## Rattus norvegicus Brox BRO1 domain-containing protein BROX

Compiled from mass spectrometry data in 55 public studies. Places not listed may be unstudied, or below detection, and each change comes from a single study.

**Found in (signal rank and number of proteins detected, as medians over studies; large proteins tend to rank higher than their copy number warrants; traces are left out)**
- cerebellar white matter  no. 740 of 4900 (1 study)
- cultured neuronal cells  no. 1100 of 6300 (1 study)
- cerebellum molecular layer  no. 1000 of 5100 (1 study)
- INS-1 832/13 cells  no. 1100 of 3200 (1 study)
- spermatocytes  no. 1400 of 4300 (1 study)
- trigeminal ganglion  no. 1500 of 4800 (1 study)
- spermatids  no. 1400 of 4200 (1 study)
- submandibular gland  no. 1600 of 4700 (1 study)
- spinal cord  no. 1700 of 5500 (4 studies, 1000 to 4100)
- RCS cells  no. 1400 of 3400 (1 study)
- NR8383 cells  no. 1900 of 6000 (1 study)
- neurointermediate lobe of pituitary  no. 2200 of 7400 (2 studies, 2100 to 2200)
- brain  no. 1500 of 3500 (3 studies, 1200 to 2000)
- frontal cortex  no. 2100 of 6700 (1 study)
- primitive heart tube  no. 2100 of 7100 (1 study)
- cortical neurons  no. 1500 of 3300 (2 studies, 1100 to 1900)
- thymus  no. 1600 of 3800 (1 study)
- lung  no. 1900 of 5100 (3 studies, 1700 to 2200)
- urine  no. 1200 of 1900 (1 study)
- INS-1E cells  no. 2200 of 6300 (2 studies, 1400 to 2900)
- PC12 cells  no. 1600 of 3600 (3 studies, 810 to 1800)
- kidney  no. 2300 of 6200 (4 studies, 1900 to 3600)
- lateral septum  no. 1800 of 3800 (1 study)
- Sertoli cells  no. 2000 of 4400 (1 study)
- spleen  no. 1600 of 2600 (1 study)
- cochlea  no. 1400 of 2000 (1 study)
- hippocampus  no. 2800 of 8000 (3 studies, 2400 to 2800)
- left atrium  no. 2500 of 5600 (1 study)
- heart primordium  no. 2900 of 7200 (1 study)
- right atrium  no. 2600 of 5700 (1 study)
- oligodendrocyte precursor cells  no. 2000 of 3400 (1 study)
- INS-1 cells  no. 2500 of 5000 (1 study)
- heart left ventricle  no. 2100 of 3400 (3 studies, 1900 to 2200)
- testis  no. 2000 of 3000 (4 studies, 1600 to 2200)
- heart  no. 2400 of 4600 (5 studies, 1400 to 3400)
- cerebral cortex  no. 2400 of 3900 (1 study)
- left ventricle  no. 2800 of 5400 (1 study)
- glomerulus  no. 3000 of 6200 (1 study)
- kidney tubules  no. 3000 of 5900 (1 study)
- astrocytes  no. 2400 of 3700 (1 study)
- cardiomyocytes  no. 3000 of 5500 (1 study)
- right ventricle  no. 3000 of 5300 (1 study)
- medial amygdala  no. 3000 of 4500 (1 study)

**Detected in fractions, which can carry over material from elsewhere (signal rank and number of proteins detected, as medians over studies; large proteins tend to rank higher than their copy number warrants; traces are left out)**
- cultured neuronal cells, culture medium  no. 800 of 2900 (1 study)
- INS-1E cells, cytoplasm  no. 1400 of 6800 (1 study)

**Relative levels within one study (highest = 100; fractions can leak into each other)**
- fractions of INS-1E cells: cytoplasm 100, whole 30, membranes 2, nucleus 2

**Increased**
- hearts of young Sprague-Dawley rats, males and females pooled; doxorubicin vs saline: 1.5x (n=6)
- membrane-enriched fraction of rat L6 myoblast cell line differentiated into myotubes; 7-day myotubes vs undifferentiated myoblasts: 1.4x (n=3)

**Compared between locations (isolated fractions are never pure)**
- Rattus norvegicus INS-1E cells; cytoplasm vs total lysate: 2.3x higher (n=3)
- Rattus norvegicus INS-1E cells; membrane fraction vs total lysate: 15x lower (n=3)
- Rattus norvegicus INS-1E cells; nucleus vs total lysate: 17x lower (n=3)